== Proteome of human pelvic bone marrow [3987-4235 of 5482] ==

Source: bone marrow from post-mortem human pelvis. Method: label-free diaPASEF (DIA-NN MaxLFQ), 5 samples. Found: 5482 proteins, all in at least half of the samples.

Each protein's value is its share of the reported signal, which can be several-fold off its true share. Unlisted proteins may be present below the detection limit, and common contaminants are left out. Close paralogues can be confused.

Glucose-induced degradation protein 8 homolog (GID8) [Q9NWU2]: 33 ppm; Retinoid-binding protein 7 (RBP7) [Q96R05]: 33 ppm; Long-chain-fatty-acid--CoA ligase 5 (ACSL5) [Q9ULC5]: 32 ppm; Neutral amino acid transporter A (SLC1A4) [P43007]: 32 ppm; Vezatin (VEZT) [Q9HBM0]: 32 ppm; Sentrin-specific protease 3 (SENP3) [Q9H4L4]: 32 ppm; Serine/threonine-protein phosphatase 2B catalytic subunit beta isoform (PPP3CB) [P16298]: 32 ppm; E3 ubiquitin-protein ligase TRIM47 (TRIM47) [Q96LD4]: 32 ppm; Splicing regulator ARVCF (ARVCF) [O00192]: 32 ppm.
Sedoheptulokinase (SHPK) [Q9UHJ6]: 32 ppm; Proton-coupled zinc antiporter SLC30A1 (SLC30A1) [Q9Y6M5]: 32 ppm; Periplakin (PPL) [O60437]: 32 ppm; Insulin-like growth factor-binding protein 3 (IGFBP3) [P17936]: 32 ppm; Aminomethyltransferase, mitochondrial (AMT) [P48728]: 32 ppm; Carboxypeptidase D (CPD) [O75976]: 32 ppm; Serine/arginine-rich splicing factor 10 (SRSF10) [O75494]: 32 ppm; Adenosine 5'-monophosphoramidase HINT2 (HINT2) [Q9BX68]: 32 ppm; Focadhesin (FOCAD) [Q5VW36]: 32 ppm.
B-cell CLL/lymphoma 7 protein family member C (BCL7C) [Q8WUZ0]: 32 ppm; Syntaxin-10 (STX10) [O60499]: 32 ppm; Transcription intermediary factor 1-alpha (TRIM24) [O15164]: 32 ppm; Cerebral cavernous malformations 2 protein (CCM2) [Q9BSQ5]: 32 ppm; Transmembrane emp24 domain-containing protein 3 (TMED3) [Q9Y3Q3]: 32 ppm; Guanine nucleotide-binding protein G(q) subunit alpha (GNAQ) [P50148]: 32 ppm; Vacuolar protein sorting-associated protein 53 homolog (VPS53) [Q5VIR6]: 32 ppm; Serine/threonine-protein kinase 24 (STK24) [Q9Y6E0]: 32 ppm; DNA-3-methyladenine glycosylase (MPG) [P29372]: 32 ppm.
Anaphase-promoting complex subunit 1 (ANAPC1) [Q9H1A4]: 32 ppm; Glutathione S-transferase Mu 3 (GSTM3) [P21266]: 32 ppm; Tether containing UBX domain for GLUT4 (ASPSCR1) [Q9BZE9]: 32 ppm; Nuclear receptor-binding protein (NRBP1) [Q9UHY1]: 32 ppm; Protein SEC13 homolog (SEC13) [P55735]: 32 ppm; ATPase family AAA domain-containing protein 2B (ATAD2B) [Q9ULI0]: 32 ppm; Large ribosomal subunit protein bL12m (MRPL12) [P52815]: 32 ppm; SHC SH2 domain-binding protein 1 (SHCBP1) [Q8NEM2]: 32 ppm; HEAT repeat-containing protein 1 (HEATR1) [Q9H583]: 32 ppm.
Non-structural maintenance of chromosomes element 3 homolog (NSMCE3) [Q96MG7]: 32 ppm; Target of Myb1 membrane trafficking protein (TOM1) [O60784]: 32 ppm; Pumilio homolog 3 (PUM3) [Q15397]: 32 ppm; Junctional adhesion molecule A (F11R) [Q9Y624]: 32 ppm; E3 ubiquitin-protein ligase RNF220 (RNF220) [Q5VTB9]: 32 ppm; Heat shock 70 kDa protein 14 (HSPA14) [Q0VDF9]: 32 ppm; Kelch-like ECH-associated protein 1 (KEAP1) [Q14145]: 32 ppm; Uncharacterized protein C9orf40 (C9orf40) [Q8IXQ3]: 32 ppm; Serine/threonine-protein kinase D2 (PRKD2) [Q9BZL6]: 32 ppm.
Small ribosomal subunit protein mS22 (MRPS22) [P82650]: 32 ppm; Transcription factor MafG (MAFG) [O15525]: 32 ppm; Coiled-coil and C2 domain-containing protein 1B (CC2D1B) [Q5T0F9]: 32 ppm; TBC1 domain family member 9B (TBC1D9B) [Q66K14]: 32 ppm; RNA-binding protein 27 (RBM27) [Q9P2N5]: 32 ppm; Small ribosomal subunit protein uS3m (MRPS24) [Q96EL2]: 32 ppm; 4'-phosphopantetheine phosphatase (PANK4) [Q9NVE7]: 32 ppm; Soluble calcium-activated nucleotidase 1 (CANT1) [Q8WVQ1]: 32 ppm; Vascular cell adhesion protein 1 (VCAM1) [P19320]: 32 ppm.
WAS/WASL-interacting protein family member 1 (WIPF1) [O43516]: 32 ppm; D-aminoacyl-tRNA deacylase 1 (DTD1) [Q8TEA8]: 32 ppm; Ras-related protein Rab-6A (RAB6A) [P20340]: 32 ppm; Protein phosphatase 1B (PPM1B) [O75688]: 32 ppm; Probable ATP-dependent RNA helicase DDX43 (DDX43) [Q9NXZ2]: 32 ppm; WD repeat domain phosphoinositide-interacting protein 2 (WIPI2) [Q9Y4P8]: 32 ppm; ADP-ribosylation factor-like protein 2 (ARL2) [P36404]: 32 ppm; Chronophin (PDXP) [Q96GD0]: 32 ppm; Sulfotransferase 1A3 (SULT1A3/SULT1A4) [P0DMM9]: 32 ppm.
ATP-dependent RNA helicase DDX55 (DDX55) [Q8NHQ9]: 32 ppm; Cyclin-dependent kinase 9 (CDK9) [P50750]: 31 ppm; Golgi-resident adenosine 3',5'-bisphosphate 3'-phosphatase (BPNT2) [Q9NX62]: 31 ppm; AP-3 complex subunit sigma-1 (AP3S1) [Q92572]: 31 ppm; Protein kinase C beta type (PRKCB) [P05771]: 31 ppm; Nucleoporin p58/p45 (NUP58) [Q9BVL2]: 31 ppm; Large subunit GTPase 1 homolog (LSG1) [Q9H089]: 31 ppm; Serine/threonine-protein kinase PLK1 (PLK1) [P53350]: 31 ppm; Peptidyl-prolyl cis-trans isomerase-like 1 (PPIL1) [Q9Y3C6]: 31 ppm.
HLA class II histocompatibility antigen, DQ beta 1 chain (HLA-DQB1) [P01920]: 31 ppm; Protein phosphatase 1G (PPM1G) [O15355]: 31 ppm; Large ribosomal subunit protein bL21m (MRPL21) [Q7Z2W9]: 31 ppm; Tudor-interacting repair regulator protein (NUDT16L1) [Q9BRJ7]: 31 ppm; Protein SGT1 homolog (SUGT1) [Q9Y2Z0]: 31 ppm; MHC class II regulatory factor RFX1 (RFX1) [P22670]: 31 ppm; Glycerol-3-phosphate phosphatase (PGP) [A6NDG6]: 31 ppm; Liprin-beta-1 (PPFIBP1) [Q86W92]: 31 ppm; E3 ubiquitin-protein ligase TRIM65 (TRIM65) [Q6PJ69]: 31 ppm.
Unconventional myosin-Va (MYO5A) [Q9Y4I1]: 31 ppm; Dolichol-phosphate mannosyltransferase subunit 3 (DPM3) [Q9P2X0]: 31 ppm; Unconventional myosin-VI (MYO6) [Q9UM54]: 31 ppm; Disks large homolog 1 (DLG1) [Q12959]: 31 ppm; Envoplakin-like protein (EVPLL) [A8MZ36]: 31 ppm; Receptor-type tyrosine-protein phosphatase epsilon (PTPRE) [P23469]: 31 ppm; Regulator of G-protein signaling 18 (RGS18) [Q9NS28]: 31 ppm; Alpha-taxilin (TXLNA) [P40222]: 31 ppm; Complement factor I (CFI) [P05156]: 31 ppm.
Integrator complex assembly factor WDR73 (WDR73) [Q6P4I2]: 31 ppm; Transducin-like enhancer protein 3 (TLE3/TLE4) [Q04726]: 31 ppm; Probable helicase with zinc finger domain (HELZ) [P42694]: 31 ppm; Cofilin-2 (CFL2) [Q9Y281]: 31 ppm; Voltage-dependent calcium channel subunit alpha-2/delta-1 (CACNA2D1) [P54289]: 31 ppm; CAAX prenyl protease 1 homolog (ZMPSTE24) [O75844]: 31 ppm; Ras-related protein Rab-22A (RAB22A) [Q9UL26]: 31 ppm; Phosphatidylinositol 4-phosphate 3-kinase C2 domain-containing subunit alpha (PIK3C2A) [O00443]: 31 ppm; WD repeat-containing protein 44 (WDR44) [Q5JSH3]: 31 ppm.
GPI ethanolamine phosphate transferase 2, catalytic subunit (PIGG) [Q5H8A4]: 31 ppm; Aftiphilin (AFTPH) [Q6ULP2]: 31 ppm; Golgi integral membrane protein 4 (GOLIM4) [O00461]: 31 ppm; Dynactin subunit 6 (DCTN6) [O00399]: 31 ppm; DNA excision repair protein ERCC-6-like (ERCC6L) [Q2NKX8]: 31 ppm; Monofunctional C1-tetrahydrofolate synthase, mitochondrial (MTHFD1L) [Q6UB35]: 31 ppm; Telomeric repeat-binding factor 2 (TERF2) [Q15554]: 31 ppm; Ubiquitin-conjugating enzyme E2 A (UBE2A) [P49459]: 31 ppm; Ubiquitin-protein ligase E3A (UBE3A) [Q05086]: 31 ppm.
Prefoldin subunit 3 (VBP1) [P61758]: 31 ppm; Phosphatidylinositol 5-phosphate 4-kinase type-2 gamma (PIP4K2C) [Q8TBX8]: 31 ppm; E3 ubiquitin-protein ligase RNF31 (RNF31) [Q96EP0]: 31 ppm; Guanylate-binding protein 4 (GBP4) [Q96PP9]: 31 ppm; Chromosome transmission fidelity protein 18 homolog (CHTF18) [Q8WVB6]: 31 ppm; 2',5'-phosphodiesterase 12 (PDE12) [Q6L8Q7]: 31 ppm; ADP-ribosylation factor-like protein 2-binding protein (ARL2BP) [Q9Y2Y0]: 30 ppm; Activating signal cointegrator 1 complex subunit 2 (ASCC2) [Q9H1I8]: 30 ppm; Vesicle transport protein USE1 (USE1) [Q9NZ43]: 30 ppm.
Polycomb protein EED (EED) [O75530]: 30 ppm; Serine/threonine-protein kinase 17A (STK17A) [Q9UEE5]: 30 ppm; 5'-3' exoribonuclease 2 (XRN2) [Q9H0D6]: 30 ppm; TELO2-interacting protein 1 homolog (TTI1) [O43156]: 30 ppm; Complement receptor type 1 (CR1) [P17927]: 30 ppm; Guanosine-3',5'-bis(diphosphate) 3'-pyrophosphohydrolase MESH1 (HDDC3) [Q8N4P3]: 30 ppm; Peptidyl-prolyl cis-trans isomerase G (PPIG) [Q13427]: 30 ppm; Cell division cycle protein 20 homolog (CDC20) [Q12834]: 30 ppm; Caspase-9 (CASP9) [P55211]: 30 ppm.
Mitotic checkpoint serine/threonine-protein kinase BUB1 beta (BUB1B) [O60566]: 30 ppm; Nucleoporin SEH1 (SEH1L) [Q96EE3]: 30 ppm; Properdin (CFP) [P27918]: 30 ppm; Nicotinamide/nicotinic acid mononucleotide adenylyltransferase 3 (NMNAT3) [Q96T66]: 30 ppm; Deoxycytidylate deaminase (DCTD) [P32321]: 30 ppm; Small nuclear ribonucleoprotein F (SNRPF) [P62306]: 30 ppm; All-trans-retinol 13,14-reductase (RETSAT) [Q6NUM9]: 30 ppm; Dynein axonemal assembly factor 10 (DNAAF10) [Q96MX6]: 30 ppm; GPI ethanolamine phosphate transferase 3, catalytic subunit (PIGO) [Q8TEQ8]: 30 ppm.
A-kinase anchor protein 13 (AKAP13) [Q12802]: 30 ppm; Medium-chain acyl-CoA ligase ACSF2, mitochondrial (ACSF2) [Q96CM8]: 30 ppm; Methylglutaconyl-CoA hydratase, mitochondrial (AUH) [Q13825]: 30 ppm; Phosphatidate phosphatase LPIN2 (LPIN2) [Q92539]: 30 ppm; Golgi SNAP receptor complex member 2 (GOSR2) [O14653]: 30 ppm; A-kinase anchor protein 8 (AKAP8) [O43823]: 30 ppm; Headcase protein homolog (HECA) [Q9UBI9]: 30 ppm; Palladin (PALLD) [Q8WX93]: 30 ppm; Immunity-related GTPase family Q protein (IRGQ) [Q8WZA9]: 30 ppm.
Eukaryotic peptide chain release factor GTP-binding subunit ERF3B (GSPT2) [Q8IYD1]: 30 ppm; GRB10-interacting GYF protein 2 (GIGYF2) [Q6Y7W6]: 30 ppm; Ras GTPase-activating protein 3 (RASA3) [Q14644]: 30 ppm; Translational activator of cytochrome c oxidase 1 (TACO1) [Q9BSH4]: 30 ppm; Negative elongation factor C/D (NELFCD) [Q8IXH7]: 30 ppm; Tensin-3 (TNS3) [Q68CZ2]: 30 ppm; BolA-like protein 1 (BOLA1) [Q9Y3E2]: 30 ppm; Prolyl 3-hydroxylase 1 (P3H1) [Q32P28]: 30 ppm; Glutathione S-transferase 3, mitochondrial (MGST3) [O14880]: 30 ppm.
High affinity immunoglobulin epsilon receptor subunit gamma (FCER1G) [P30273]: 30 ppm; Ras-related GTP-binding protein B (RRAGB/RRAGA) [Q5VZM2]: 30 ppm; Cleavage and polyadenylation specificity factor subunit 4 (CPSF4) [O95639]: 30 ppm; Golgin subfamily A member 2 (GOLGA2) [Q08379]: 30 ppm; DENN domain-containing protein 10 (DENND10) [Q8TCE6]: 30 ppm; DNA-directed RNA polymerase II subunit RPB3 (POLR2C) [P19387]: 30 ppm; Phosphatidylinositol N-acetylglucosaminyltransferase subunit Q (PIGQ) [Q9BRB3]: 30 ppm; Ubiquitin-like-conjugating enzyme ATG3 (ATG3) [Q9NT62]: 30 ppm; Dipeptidyl peptidase 4 (DPP4) [P27487]: 30 ppm.
Splicing factor C9orf78 (C9orf78) [Q9NZ63]: 30 ppm; Inactive hydroxysteroid dehydrogenase-like protein 1 (HSDL1) [Q3SXM5]: 30 ppm; WD and tetratricopeptide repeats protein 1 (WDTC1) [Q8N5D0]: 30 ppm; Eukaryotic elongation factor 2 kinase (EEF2K) [O00418]: 30 ppm; TRAF3-interacting JNK-activating modulator (TRAF3IP3) [Q9Y228]: 30 ppm; Branched-chain alpha-ketoacid dehydrogenase kinase (BCKDK) [O14874]: 30 ppm; E3 ubiquitin-protein ligase Itchy homolog (ITCH) [Q96J02]: 30 ppm; Thiol S-methyltransferase TMT1B (TMT1B) [Q6UX53]: 30 ppm; Mediator of RNA polymerase II transcription subunit 14 (MED14) [O60244]: 30 ppm.
TATA-box-binding protein (TBP/TBPL2) [P20226]: 30 ppm; WD repeat-containing protein 11 (WDR11) [Q9BZH6]: 29 ppm; Probable E3 ubiquitin-protein ligase HERC4 (HERC4) [Q5GLZ8]: 29 ppm; ATP-dependent Clp protease proteolytic subunit, mitochondrial (CLPP) [Q16740]: 29 ppm; WD repeat- and FYVE domain-containing protein 4 (WDFY4) [Q6ZS81]: 29 ppm; Dr1-associated corepressor (DRAP1) [Q14919]: 29 ppm; Serine/threonine-protein kinase 25 (STK25/STK26/STK24) [O00506]: 29 ppm; Integrator complex assembly factor BRAT1 (BRAT1) [Q6PJG6]: 29 ppm; Striated muscle preferentially expressed protein kinase (SPEG) [Q15772]: 29 ppm.
RNA-binding protein 12B (RBM12B) [Q8IXT5]: 29 ppm; Periodic tryptophan protein 2 homolog (PWP2) [Q15269]: 29 ppm; Serine/threonine-protein phosphatase 2A 55 kDa regulatory subunit B alpha isoform (PPP2R2A) [P63151]: 29 ppm; Protein FAM118A (FAM118A) [Q9NWS6]: 29 ppm; DNA-directed RNA polymerase I subunit RPA49 (POLR1E) [Q9GZS1]: 29 ppm; Peptidyl-prolyl cis-trans isomerase FKBP10 (FKBP10) [Q96AY3]: 29 ppm; Cyclin-dependent kinase 5 (CDK5) [Q00535]: 29 ppm; Mitochondrial inner membrane m-AAA protease component paraplegin (SPG7) [Q9UQ90]: 29 ppm; Histone acetyltransferase KAT7 (KAT7) [O95251]: 29 ppm.
Acylphosphatase-1 (ACYP1) [P07311]: 29 ppm; Endothelial cell-selective adhesion molecule (ESAM) [Q96AP7]: 29 ppm; Periostin (POSTN) [Q15063]: 29 ppm; Disabled homolog 2 (DAB2) [P98082]: 29 ppm; Katanin p60 ATPase-containing subunit A1 (KATNA1) [O75449]: 29 ppm; Cytidine deaminase (CDA) [P32320]: 29 ppm; Acetyl-CoA carboxylase 1 (ACACA) [Q13085]: 29 ppm; SHC-transforming protein 1 (SHC1) [P29353]: 29 ppm; Ceramide glucosyltransferase (UGCG) [Q16739]: 29 ppm.
Serine palmitoyltransferase 2 (SPTLC2) [O15270]: 29 ppm; S-adenosyl-L-methionine-dependent tRNA 4-demethylwyosine synthase TYW1 (TYW1) [Q9NV66]: 29 ppm; DnaJ homolog subfamily C member 17 (DNAJC17) [Q9NVM6]: 29 ppm; Mitochondrial chaperone BCS1 (BCS1L) [Q9Y276]: 29 ppm; Alpha-tocopherol transfer protein-like (TTPAL) [Q9BTX7]: 29 ppm; RAB11-binding protein RELCH (RELCH) [Q9P260]: 29 ppm; Plasma alpha-L-fucosidase (FUCA2) [Q9BTY2]: 29 ppm; RNA demethylase ALKBH5 (ALKBH5) [Q6P6C2]: 29 ppm; 28S rRNA (cytosine-C(5))-methyltransferase (NSUN5) [Q96P11]: 29 ppm.
Transmembrane emp24 domain-containing protein 1 (TMED1) [Q13445]: 29 ppm; Eukaryotic translation initiation factor 1A, Y-chromosomal (EIF1AY/EIF1AX) [O14602]: 29 ppm; Pre-mRNA-splicing factor 18 (PRPF18) [Q99633]: 29 ppm; NFU1 iron-sulfur cluster scaffold homolog, mitochondrial (NFU1) [Q9UMS0]: 29 ppm; CD109 antigen (CD109) [Q6YHK3]: 29 ppm; Zinc finger protein 189 (ZNF189) [O75820]: 29 ppm; Transcriptional repressor p66-alpha (GATAD2A) [Q86YP4]: 29 ppm; Uncharacterized protein C1orf50 (C1orf50) [Q9BV19]: 29 ppm; Insulin-like growth factor-binding protein 7 (IGFBP7) [Q16270]: 29 ppm.
Sister chromatid cohesion protein DCC1 (DSCC1) [Q9BVC3]: 29 ppm; Mitogen-activated protein kinase kinase kinase kinase 2 (MAP4K2) [Q12851]: 29 ppm; Chondroitin sulfate glucuronyltransferase (CHPF2) [Q9P2E5]: 29 ppm; Trafficking protein particle complex subunit 9 (TRAPPC9) [Q96Q05]: 29 ppm; Alanine aminotransferase 1 (GPT) [P24298]: 29 ppm; Diphosphoinositol polyphosphate phosphohydrolase 1 (NUDT3) [O95989]: 29 ppm; Nuclear cap-binding protein subunit 3 (NCBP3) [Q53F19]: 29 ppm; EPM2A-interacting protein 1 (EPM2AIP1) [Q7L775]: 29 ppm; Histone lysine demethylase PHF8 (PHF8) [Q9UPP1]: 29 ppm.
Autophagy-related protein 9A (ATG9A) [Q7Z3C6]: 29 ppm; Coagulation factor V (F5) [P12259]: 29 ppm; CDK5 regulatory subunit-associated protein 2 (CDK5RAP2) [Q96SN8]: 29 ppm; Isoaspartyl peptidase/L-asparaginase (ASRGL1) [Q7L266]: 29 ppm; Peptidyl-prolyl cis-trans isomerase-like 3 (PPIL3) [Q9H2H8]: 29 ppm; COP9 signalosome complex subunit 8 (COPS8) [Q99627]: 29 ppm; Active breakpoint cluster region-related protein (ABR) [Q12979]: 29 ppm; Serum paraoxonase/arylesterase 1 (PON1) [P27169]: 29 ppm; Arf-GAP domain and FG repeat-containing protein 2 (AGFG2) [O95081]: 29 ppm.
Pre-mRNA-splicing factor 38B (PRPF38B) [Q5VTL8]: 29 ppm; Tripartite motif-containing protein 26 (TRIM26) [Q12899]: 29 ppm; Regulator of microtubule dynamics protein 1 (RMDN1) [Q96DB5]: 29 ppm; U3 small nucleolar RNA-associated protein 15 homolog (UTP15) [Q8TED0]: 29 ppm; Nuclear ubiquitous casein and cyclin-dependent kinase substrate 1 (NUCKS1) [Q9H1E3]: 29 ppm; Mediator of RNA polymerase II transcription subunit 12 (MED12) [Q93074]: 29 ppm; Gamma-enolase (ENO2) [P09104]: 29 ppm; Inositol polyphosphate 5-phosphatase K (INPP5K) [Q9BT40]: 29 ppm; Fructose-2,6-bisphosphatase TIGAR (TIGAR) [Q9NQ88]: 29 ppm.
Histone-lysine N-methyltransferase EHMT1 (EHMT1) [Q9H9B1]: 28 ppm; ADP-ribosylation factor GTPase-activating protein 1 (ARFGAP1) [Q8N6T3]: 28 ppm; BRO1 domain-containing protein BROX (BROX) [Q5VW32]: 28 ppm; Sterile alpha motif domain-containing protein 9-like (SAMD9L) [Q8IVG5]: 28 ppm; Rho GTPase-activating protein 27 (ARHGAP27) [Q6ZUM4]: 28 ppm; NAD-dependent protein deacylase sirtuin-5, mitochondrial (SIRT5) [Q9NXA8]: 28 ppm.